## Homo sapiens MFN2, Mitofusin-2 [O95140] (entries 1 to 233 of 700)

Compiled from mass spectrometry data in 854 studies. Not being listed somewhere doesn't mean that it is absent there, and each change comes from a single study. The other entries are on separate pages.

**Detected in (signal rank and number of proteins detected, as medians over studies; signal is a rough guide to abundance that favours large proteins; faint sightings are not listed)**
* SQ20B cells  rank 360 of 3200 (1 study)
* cultured breast cell line  rank 560 of 6900 (1 study)
* prefrontal cortex  rank 730 of 8500 (1 study)
* lung microvascular endothelial cells  rank 550 of 4600 (1 study)
* SW1463 cells  rank 820 of 8600 (1 study)
* entorhinal cortex  rank 660 of 4800 (1 study)
* right atrium  rank 700 of 5200 (2 studies, 610 to 790)
* iPSC-derived cortical neurons  rank 660 of 4600 (1 study)
* left ventricle  rank 720 of 5000 (5 studies, 600 to 1200)
* left atrium  rank 740 of 5300 (1 study)
* fibroblasts (Homo sapiens with Human betaherpesvirus 5)  rank 850 of 6900 (1 study)
* perirhinal cortex  rank 720 of 4900 (1 study)
* metastatic tumor  rank 510 of 2100 (1 study)
* CA1 region of hippocampus  rank 830 of 5300 (1 study)
* premotor cortex  rank 720 of 3700 (1 study)
* left atrial appendage  rank 570 of 2200 (1 study)
* OV231 cells  rank 1100 of 7200 (1 study)
* N/TERT-1 keratinocytes  rank 1100 of 6900 (1 study)
* Huh7 cells (Homo sapiens with MERS coronavirus)  rank 1100 of 6900 (1 study)
* valve interstitial cells  rank 1200 of 7600 (1 study)
* synovial membrane  rank 1200 of 7000 (1 study)
* SK-MEL-239 cells  rank 960 of 4700 (1 study)
* induced hepatocytes  rank 1100 of 5900 (1 study)
* D283 Med cells  rank 1400 of 9600 (1 study)
* pancreatic stroma  rank 1100 of 5300 (1 study)
* Purkinje cells  rank 840 of 3400 (1 study)
* cardiac microtissue  rank 860 of 3300 (1 study)
* proximal tubular epithelial cells  rank 1200 of 6400 (1 study)
* iPSC-derived neuronal cells  rank 1300 of 7600 (1 study)
* Ewing sarcoma cells  rank 1300 of 7300 (1 study)
* heart left ventricle  rank 870 of 3100 (5 studies, 440 to 1600)
* bone marrow plasma cells  rank 1300 of 5900 (1 study)
* cerebral cortex  rank 1200 of 5500 (5 studies, 1000 to 4100)
* interventricular septum  rank 1200 of 5400 (1 study)
* right ventricle myocardium  rank 860 of 2600 (1 study)
* heart  rank 1000 of 3500 (4 studies, 780 to 1500)
* white matter  rank 1300 of 5200 (2 studies, 780 to 1800)
* pericytes  rank 1400 of 6500 (1 study)
* iPSC-derived cardioids  rank 1200 of 4600 (1 study)
* 1321N1 cells  rank 1900 of 11000 (1 study)
* left ventricle myocardium  rank 950 of 2700 (2 studies, 640 to 1300)
* craniopharyngioma  rank 1100 of 3600 (1 study)
* MIA PaCa-2 cells  rank 1400 of 6100 (7 studies, 570 to 2800)
* LNCaP AI cells  rank 1500 of 6700 (1 study)
* nasal mucosa  rank 1200 of 4000 (1 study)
* monocyte-derived mature dendritic cells  rank 1200 of 3900 (1 study)
* pancreatic neuroendocrine neoplasm  rank 1600 of 7000 (1 study)
* PEO1 cells  rank 1500 of 6300 (1 study)
* Hs 578T cells  rank 1500 of 5800 (1 study)
* bladder cancer cell lines  rank 1300 of 4900 (1 study)
* skeletal muscle fibers  rank 910 of 2200 (2 studies, 500 to 1300)
* iPSC-derived neural cells  rank 1800 of 8300 (1 study)
* monocyte-derived mature dendritic cells (Homo sapiens with Human alphaherpesvirus 2)  rank 1200 of 3900 (1 study)
* LGG275 astrocytoma cells  rank 1400 of 5300 (1 study)
* liver spheroids  rank 1500 of 5900 (1 study)
* kidney tubulointerstitium  rank 1600 of 6800 (1 study)
* MEL202 R625G-DEG cells  rank 1800 of 7900 (1 study)
* right atrial appendage  rank 1300 of 3900 (1 study)
* Huh7 cells (Homo sapiens with Severe acute respiratory syndrome coronavirus 2)  rank 1800 of 7600 (1 study)
* iPSC-derived cardiomyocytes  rank 1600 of 6000 (7 studies, 870 to 3100)
* temporal cortex  rank 1400 of 4800 (2 studies)
* cerebellum  rank 1300 of 3700 (4 studies, 1100 to 2100)
* KYSE-270 cells  rank 1900 of 8300 (1 study)
* 451Lu cells  rank 1300 of 4000 (1 study)
* blood platelets  rank 1300 of 3700 (2 studies, 1200 to 1300)
* cardiac organoids  rank 1500 of 5200 (2 studies, 1100 to 1900)
* visceral adipose tissue  rank 1000 of 2300 (1 study)
* pericytes (Homo sapiens with Human immunodeficiency virus 1 with Severe acute respiratory syndrome coronavirus 2)  rank 1700 of 6500 (1 study)
* SU.86.86 cells  rank 1900 of 7900 (1 study)
* induced neurons  rank 1900 of 7600 (3 studies, 1600 to 2500)
* differentiated neural progenitor cells  rank 1700 of 5900 (1 study)
* 293T cells (Homo sapiens with Severe acute respiratory syndrome coronavirus 2)  rank 1900 of 7600 (1 study)
* dermal microvascular endothelial cells  rank 1700 of 6500 (1 study)
* 293T cells  rank 1900 of 7600 (1 study)
* TT cells  rank 2000 of 8100 (1 study)
* hippocampal graft (Homo sapiens with Mus musculus)  rank 1900 of 7600 (1 study)
* QH cells  rank 1300 of 3500 (1 study)
* frontal cortex  rank 1300 of 3500 (4 studies, 930 to 1800)
* K029A cells  rank 1800 of 6600 (1 study)
* brainstem  rank 1400 of 4000 (1 study)
* TEX cells  rank 1900 of 6800 (1 study)
* muscle-tendon tissue  rank 1200 of 3000 (1 study)
* placenta barrier model  rank 1900 of 7000 (1 study)
* Huh7 cells (Homo sapiens with SARS coronavirus)  rank 1800 of 6500 (1 study)
* astrocytes  rank 1700 of 5600 (1 study)
* astrocytes (Homo sapiens with Human immunodeficiency virus 1 with Severe acute respiratory syndrome coronavirus 2)  rank 1700 of 5600 (1 study)
* epidermal keratinocytes  rank 1300 of 3400 (2 studies, 810 to 1800)
* pelvis bone marrow  rank 1700 of 5500 (1 study)
* kidney cortex  rank 1600 of 4600 (2 studies, 1400 to 1800)
* BT-549 cells  rank 2000 of 7200 (2 studies, 1400 to 2500)
* OVCAR-3 cells  rank 2100 of 8700 (2 studies, 980 to 3300)
* dentate gyrus  rank 1600 of 4900 (1 study)
* myocardium  rank 1200 of 2800 (1 study)
* HFFF2 cells  rank 1900 of 6700 (1 study)
* VCaP cells  rank 2000 of 7100 (1 study)
* urothelial cells (Homo sapiens with BK polyomavirus)  rank 2000 of 7500 (1 study)
* brain  rank 1600 of 4900 (4 studies, 1500 to 2500)
* pericytes (Homo sapiens with Severe acute respiratory syndrome coronavirus 2)  rank 1900 of 6500 (1 study)
* iPSC-derived dopaminergic neurons  rank 2200 of 8800 (1 study)
* UPMD2 cells  rank 1300 of 3200 (1 study)
* hippocampus  rank 1500 of 4200 (3 studies, 720 to 2100)
* iPSC-derived retinal pigment epithelium  rank 2100 of 7600 (1 study)
* soleus muscle  rank 1600 of 4700 (2 studies, 1500 to 1700)
* prostate tumor orthograft (Homo sapiens with Mus musculus)  rank 1300 of 3000 (1 study)
* urothelial cells  rank 2100 of 7500 (1 study)
* SCaBER cells  rank 1800 of 5400 (1 study)
* astrocytes (Homo sapiens with Severe acute respiratory syndrome coronavirus 2)  rank 1800 of 5600 (1 study)
* cerebral organoids  rank 2000 of 6800 (5 studies, 1800 to 3500)
* fibroblasts  rank 2000 of 6800 (5 studies, 1200 to 3200)
* peripheral blood AML blasts  rank 1800 of 5500 (1 study)
* kidney tubular epithelial cells  rank 2400 of 9200 (1 study)
* A-498 cells  rank 2100 of 7400 (1 study)
* anterior lens capsule  rank 1800 of 5500 (1 study)
* pleura  rank 1900 of 5500 (1 study)
* urothelial tumor cells  rank 1500 of 3700 (1 study)
* KBM-7 cells  rank 2200 of 7500 (1 study)
* placental villi  rank 1400 of 3200 (1 study)
* cortical organoids  rank 1800 of 4900 (4 studies, 1500 to 2000)
* JHOC-5 cells  rank 2100 of 6900 (2 studies)
* monocyte-derived mature dendritic cells (Homo sapiens with Human alphaherpesvirus 1)  rank 1600 of 3900 (1 study)
* NB1 cells  rank 2300 of 8300 (2 studies, 1800 to 2800)
* Flp-In T-REx 293 cells  rank 2300 of 8300 (1 study)
* parietal cortex  rank 1600 of 3700 (1 study)
* melanoma  rank 2200 of 7300 (1 study)
* SK-MEL-28 cells  rank 2200 of 7000 (2 studies)
* kidney organoids  rank 1700 of 4200 (1 study)
* RH36 cells  rank 1700 of 4300 (1 study)
* medulloblastoma tumor  rank 2400 of 8300 (1 study)
* induced pluripotent stem cells  rank 2300 of 7800 (13 studies, middle half 2100 to 2800)
* jejunal enterocytes  rank 2100 of 6200 (1 study)
* limbal epithelial stem cells  rank 1700 of 4100 (1 study)
* pancreatic islets  rank 2000 of 5800 (2 studies, 1900 to 2100)
* vertebra bone marrow  rank 1900 of 5400 (1 study)
* primary hepatocytes  rank 1900 of 5400 (2 studies, 1900 to 2000)
* MRC-5 cells (Homo sapiens with Simian adenovirus Y25 with Severe acute respiratory syndrome coronavirus 2)  rank 2000 of 5900 (1 study)
* embryonic stem cells  rank 2200 of 7200 (5 studies, 1700 to 3800)
* adipocytes  rank 1600 of 3700 (2 studies, 970 to 2300)
* SaOS-2 cells  rank 2200 of 7000 (1 study)
* BT-474 cells  rank 2400 of 8000 (2 studies, 1900 to 2900)
* temporal lobe  rank 1600 of 3800 (1 study)
* placental villi (Homo sapiens with Zika virus)  rank 1500 of 3200 (1 study)
* LNCaP cells  rank 2100 of 6000 (7 studies, 1200 to 3200)
* MRC-5 cells  rank 2100 of 5900 (1 study)
* SNU-C5 cells (Homo sapiens with Escherichia coli)  rank 2600 of 9100 (1 study)
* KM12L4a cells  rank 2000 of 5600 (1 study)
* osteosarcoma cells  rank 2300 of 7100 (1 study)
* NCI-H660 cells  rank 2700 of 9500 (1 study)
* Huh7 cells  rank 2300 of 7400 (9 studies, middle half 1900 to 3400)
* A673 cells  rank 2100 of 5900 (2 studies, 1400 to 2800)
* foreskin fibroblasts  rank 2300 of 7200 (1 study)
* mesangial cells  rank 2300 of 6800 (1 study)
* NCI-H929 cells  rank 2500 of 8500 (1 study)
* SKOV3-IP1 cells  rank 2200 of 6300 (1 study)
* UPMM2 cells  rank 1500 of 3000 (1 study)
* LM3 cells  rank 2000 of 5300 (1 study)
* OKF6/TERT1 cells  rank 1800 of 4100 (1 study)
* Caco-2 cells  rank 2300 of 6800 (3 studies, 300 to 2600)
* ovarian clear cell carcinoma cells  rank 2200 of 6100 (1 study)
* glioma stem cells  rank 2300 of 7000 (3 studies, 2300 to 3200)
* SK-N-BE(2) cells (Homo sapiens with Human alphaherpesvirus 3)  rank 2100 of 5600 (1 study)
* SCC-25 cells  rank 1600 of 3300 (1 study)
* esophagus  rank 2100 of 5900 (2 studies, 2000 to 2300)
* medulloblastoma  rank 2400 of 7700 (2 studies, 2300 to 2600)
* olfactory bulb  rank 1500 of 3000 (2 studies, 1500 to 1600)
* H4 cells  rank 2000 of 5100 (1 study)
* iPSC-derived cardiac cells  rank 2300 of 6800 (1 study)
* epithelium overlying fibroblastic foci  rank 1400 of 2500 (1 study)
* colon goblet cells  rank 2300 of 6800 (1 study)
* U2OS cells  rank 2300 of 6500 (14 studies, middle half 1800 to 2700)
* SNU-C5 cells  rank 2500 of 8000 (1 study)
* retinal pigment epithelium  rank 2400 of 7100 (1 study)
* iPSC-derived astrocytes  rank 2300 of 6800 (4 studies, 1500 to 3700)
* intestine  rank 1400 of 2600 (1 study)
* OECM-1 cells  rank 2300 of 6700 (1 study)
* iPSC-derived neurons  rank 2400 of 6900 (5 studies, 1700 to 3600)
* HT-1080 cells  rank 2700 of 8500 (2 studies, 2600 to 2700)
* KURAMOCHI cells  rank 2000 of 5100 (1 study)
* JJN-3 cells  rank 2600 of 8400 (1 study)
* substantia nigra  rank 2000 of 5000 (2 studies, 1700 to 2400)
* skeletal muscle  rank 1800 of 3700 (6 studies, 190 to 2200)
* T24 cells  rank 2600 of 7700 (2 studies, 1900 to 3200)
* BT-20 cells  rank 2600 of 8100 (1 study)
* CD4+ T cells  rank 2600 of 7700 (1 study)
* MEG-01 cells  rank 2500 of 7300 (2 studies, 2000 to 3000)
* H460 cells  rank 2400 of 6500 (1 study)
* stem cell-derived cardiomyocyte aggregates  rank 1800 of 4000 (1 study)
* HL-60 cells  rank 2200 of 5500 (4 studies, 1700 to 2800)
* granulosa cells  rank 2000 of 4600 (3 studies, 1700 to 3400)
* OV81.2 cells  rank 2500 of 7200 (1 study)
* MO3.13 cells  rank 1500 of 2600 (2 studies, 1200 to 1800)
* embryoid bodies  rank 2500 of 7200 (1 study)
* stem cell-derived cerebral organoids  rank 2200 of 5600 (1 study)
* NALM-6 cells  rank 2700 of 8100 (1 study)
* platelets  rank 1800 of 3500 (5 studies, 1200 to 2400)
* iPSC-derived macrophages  rank 2200 of 5300 (3 studies, 1600 to 3400)
* SF188 cells  rank 1600 of 2800 (1 study)
* iPSC-derived endothelial cells  rank 2500 of 6700 (1 study)
* AML blasts  rank 2300 of 5800 (2 studies, 2200 to 2300)
* AsPC-1 cells  rank 2500 of 6700 (1 study)
* A549 cells (Homo sapiens with Human adenovirus C serotype 5)  rank 2300 of 5600 (1 study)
* hTERT RPE-1 cells  rank 2500 of 7100 (3 studies, 1900 to 3300)
* HMC3 cells  rank 2700 of 8100 (2 studies, 2500 to 3000)
* HSMM-C3 cells  rank 1900 of 4100 (1 study)
* motor cortex  rank 1700 of 3000 (1 study)
* HFFF2 cells (Homo sapiens with Human betaherpesvirus 5)  rank 2500 of 6800 (1 study)
* LS180 cells  rank 3200 of 11000 (1 study)
* T2 cells  rank 2100 of 4700 (1 study)
* UPMM3 cells  rank 1700 of 3200 (1 study)
* hepatic stellate cells  rank 2400 of 6400 (1 study)
* ovarian tumor  rank 2600 of 7300 (3 studies, 2100 to 3500)
* U-87 MG cells  rank 2600 of 7400 (3 studies, 1400 to 3000)
* RD cells  rank 2700 of 7700 (2 studies, 2100 to 3300)
* MCF10A cells  rank 2600 of 7300 (4 studies, 1400 to 3600)
* mammary xenograft tumor (Homo sapiens with Mus musculus)  rank 2800 of 8100 (1 study)
* SCC13 cells  rank 2000 of 4400 (1 study)
* breast tumor  rank 2100 of 4600 (3 studies, 2100 to 3300)
* monocyte-derived macrophages  rank 2300 of 5700 (6 studies, 1500 to 3100)
* HFF-1 cells  rank 2600 of 7200 (2 studies, 2000 to 3200)
* GSC456 glioblastoma stem cells  rank 2600 of 7000 (1 study)
* HaCaT cells  rank 2800 of 8400 (3 studies, 2200 to 3000)
* iPSC-derived microglia  rank 2500 of 6700 (2 studies, 2500 to 2600)
* NCI-H1568 cells  rank 2600 of 7200 (1 study)
* WaGa cells (Homo sapiens with Merkel cell polyomavirus)  rank 2000 of 4200 (1 study)
* osteoblasts  rank 2600 of 7100 (1 study)
* GP2d cells  rank 2400 of 6200 (1 study)
* QBI-293 cells  rank 2600 of 7000 (1 study)
* NIH:OVCAR-3 cells  rank 2200 of 4900 (1 study)
* lentoid bodies  rank 2900 of 8700 (1 study)
* KMS-34 cells  rank 2100 of 4700 (1 study)
* UT-7 cells  rank 2400 of 5900 (1 study)
* Ewing sarcoma xenograft tumors (Homo sapiens with Mus musculus)  rank 2300 of 5600 (1 study)
* tumor pericytes  rank 2300 of 5600 (1 study)
* SK-OV-3 cells  rank 2200 of 4900 (2 studies, 2100 to 2300)